Title: Ala-Ala

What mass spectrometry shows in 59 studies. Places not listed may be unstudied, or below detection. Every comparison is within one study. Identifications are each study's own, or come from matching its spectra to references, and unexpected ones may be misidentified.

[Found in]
- feces (Homo sapiens)  5 studies
- liver (Mus musculus)  5 studies
- cecal contents (Mus musculus)  4 studies
- cultured cells (Escherichia coli)  3 studies
- A549 cells (Homo sapiens)  2 studies
- urine (Homo sapiens)  2 studies
- kidney (Mus musculus)  2 studies
- blood plasma (Mus musculus)  2 studies
- feces (Mus musculus)  2 studies
- feces (microbial community with Homo sapiens)  2 studies
- cultured cells (Acinetobacter johnsonii)  1 study
- cultured cells (Acinetobacter radioresistens)  1 study
- blood plasma (Bos taurus)  1 study
- uterine fluid (Bos taurus)  1 study
- duodenum (Canis lupus familiaris)  1 study
- ileum (Canis lupus familiaris)  1 study
- colon (Canis lupus familiaris)  1 study
- rectum (Canis lupus familiaris)  1 study
- head (Drosophila melanogaster)  1 study
- cultured cells (Eggerthella lenta)  1 study
- feces (Felis catus)  1 study
- cultured cells (Fusobacterium nucleatum)  1 study
- liver (Homo sapiens)  1 study
- jejunum lumen (Homo sapiens)  1 study
- intestinal lumen (Homo sapiens)  1 study
- stool (Homo sapiens)  1 study
- blood plasma (Homo sapiens)  1 study
- thyroid (Homo sapiens)  1 study
- A549 cells (Homo sapiens with Rickettsia parkeri)  1 study
- blood serum (Homo sapiens)  1 study
- IMR-90 cells (Homo sapiens)  1 study
- pupa (Megachile rotundata)  1 study
- cecal contents (Mesocricetus auratus)  1 study
- lung (Mus musculus)  1 study
- feces (Mus musculus with Bacteroides acidifaciens)  1 study
- feces (Mus musculus with Clostridia)  1 study
- feces (Mus musculus with Escherichia coli)  1 study
- bone marrow-derived macrophages (Mus musculus)  1 study
- cecal contents (Mus musculus with Bacteroides thetaiotaomicron with Clostridium sporogenes with Escherichia coli)  1 study
- cecal contents (Mus musculus with Bacteroides thetaiotaomicron with Clostridium sporogenes with Escherichia coli with Clostridioides difficile)  1 study
- hippocampus (Mus musculus)  1 study
- hypothalamus (Mus musculus)  1 study
- medulla (Mus musculus)  1 study
- midbrain (Mus musculus)  1 study
- olfactory bulb (Mus musculus)  1 study
- pons (Mus musculus)  1 study
- thalamus (Mus musculus)  1 study
- basal ganglia (Mus musculus)  1 study
- cecum (Mus musculus)  1 study
- cecum (Mus musculus with microbial community)  1 study
- cecal contents (Mus musculus with Eggerthella lenta)  1 study
- large intestine contents (Mus musculus)  1 study
- large intestine contents (Mus musculus with Eggerthella lenta)  1 study
- small intestine contents (Mus musculus)  1 study
- small intestine contents (Mus musculus with Eggerthella lenta)  1 study
- cerebral cortex (Mus musculus)  1 study
- portal vein plasma (Mus musculus)  1 study
- whole plant (Oryza sativa)  1 study
- plant tissue (Phyllostachys edulis)  1 study
- duodenum (Rattus norvegicus)  1 study
- ileum (Rattus norvegicus)  1 study
- hippocampus (Rattus norvegicus)  1 study
- cortex (Rattus norvegicus)  1 study
- hypothalamus (Rattus norvegicus)  1 study
- gastrocnemius muscle (Rattus norvegicus)  1 study
- heart (Rattus norvegicus)  1 study
- kidney (Rattus norvegicus)  1 study
- adrenal gland (Rattus norvegicus)  1 study
- colon (Rattus norvegicus)  1 study
- spleen (Rattus norvegicus)  1 study
- ovary (Rattus norvegicus)  1 study
- lung (Rattus norvegicus)  1 study
- liver (Rattus norvegicus)  1 study
- white adipose tissue (Rattus norvegicus)  1 study
- vena cava (Rattus norvegicus)  1 study
- cultured cells (Saccharomyces cerevisiae)  1 study
- mixed tissues (Sagittaria trifolia)  1 study
- cultured cells (Salmonella enterica)  1 study
- feces (Sus scrofa)  1 study
- feces (Sus scrofa with Escherichia coli)  1 study
- cultured cells (Veillonella parvula)  1 study
- gut (microbial community with Mus musculus)  1 study
- small intestine contents (microbial community with Mus musculus)  1 study
- cecal contents (microbial community with Mus musculus)  1 study
- feces (microbial community with Mus musculus)  1 study
- feces (microbial community with Canis lupus familiaris)  1 study

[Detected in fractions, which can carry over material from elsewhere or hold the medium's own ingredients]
- cultured cells, culture medium (Acinetobacter johnsonii)  1 study
- cultured cells, culture medium (Acinetobacter radioresistens)  1 study
- cultured cells, culture medium (Eggerthella lenta)  1 study
- cultured cells, culture medium (Escherichia coli)  1 study
- cultured cells, culture medium (Veillonella parvula)  1 study

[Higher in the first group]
- mild COVID-19 vs SARS-CoV-2 negative [serum of patients tested for SARS-CoV-2]: 2.2x (n=17)
- moderate COVID-19 vs SARS-CoV-2 negative [serum of patients tested for SARS-CoV-2]: 4.4x (n=15)
- DSS colitis (1.5% DSS for 5 days) vs control [cecal contents of C57BL/6 mice]: 2.5x (n=5)
- fiber-rich vs fiber-free diet, both colonized with 14SM [cecal contents of BALB/c mice colonized with a 14-member synthetic human gut microbiota]: 3.2x (n=4)
- 14SM colonization vs germ-free, both on fiber-free diet [cecal contents of BALB/c mice colonized with a 14-member synthetic human gut microbiota vs cecal contents of germ-free BALB/c mice]: 8.5x (n=4)
- 14SM colonization vs germ-free, both on fiber-rich diet [cecal contents of BALB/c mice colonized with a 14-member synthetic human gut microbiota vs cecal contents of germ-free BALB/c mice]: 24x (n=4)
- Bacteroides acidifaciens colonization vs germ-free [feces of germ-free C57BL/6 mice]: 2x (n=4)
- Clostridia consortium colonization vs germ-free [feces of germ-free C57BL/6 mice]: 23x (n=4)
- Escherichia coli colonization vs germ-free [feces of germ-free C57BL/6 mice]: 3.4x (n=3)
- clindamycin with placebo (days 26-28) vs baseline [feces of healthy adult domestic shorthair cats]: 2.6x (n=8)
- clindamycin with synbiotic (days 26-28) vs baseline [feces of healthy adult domestic shorthair cats]: 2.4x (n=8)
- age 2 months vs birth [feces of infants and young children]: 6.4x (n=40)
- age 6 months vs birth [feces of infants and young children]: 3.4x (n=40)
- specific pathogen free microbiota vs germ-free [feces of adult male C57BL/6 mice]: 8.2x (n=6)
- house dust mite sensitization vs saline, filtered air [microdissected lung airways of adult female BALB/c mice]: 2.5x (n=8)
- house dust mite sensitization vs saline, filtered air [microdissected lung airways of adult male BALB/c mice]: 3x (n=8)
- cows with metritis vs matched cows without metritis, on the day of metritis diagnosis [uterine fluid of Holstein dairy cows]: 1.8x (n=52)

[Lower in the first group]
- 48 h vs 6 h of growth in BHI-R medium [anaerobic liquid cultures of Eggerthella lenta (cells and medium)]: 4.2x (n=3)
- 48 h vs 6 h of growth in CHG-R medium [anaerobic liquid cultures of Eggerthella lenta (cells and medium)]: 4.7x (n=3)
- 48 h vs 6 h of growth in Gifu-R medium [anaerobic liquid cultures of Eggerthella lenta (cells and medium)]: 1.6x (n=3)
- 48 h vs 6 h of growth in Mega-R medium [anaerobic liquid cultures of Eggerthella lenta (cells and medium)]: 1.6x (n=3)
- exclusive enteral nutrition diet vs omnivore diet [stool of healthy adult volunteers]: 2.5x (n=10)
- intermittent fasting vs ad libitum feeding, in wild-type mice [liver of adult mice]: 2.7x (n=4)

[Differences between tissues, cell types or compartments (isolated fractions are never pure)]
- ileum vs duodenum [intestinal contents of healthy adult dogs]: 2.9x lower (n=6)
- olfactory bulb vs cerebral cortex [brain regions of 92-week-old wild-type C57BL/6N mice]: 1.8x lower (n=15)
- portal vein vs cardiac plasma, C57BL/6J mice [Mus musculus]: 1.8x lower (n=6)
- portal vein vs cardiac plasma, 129S1 mice [Mus musculus]: 2.3x lower (n=6)
- portal vein vs cardiac plasma, 129S6 mice [Mus musculus]: 2.8x lower (n=6)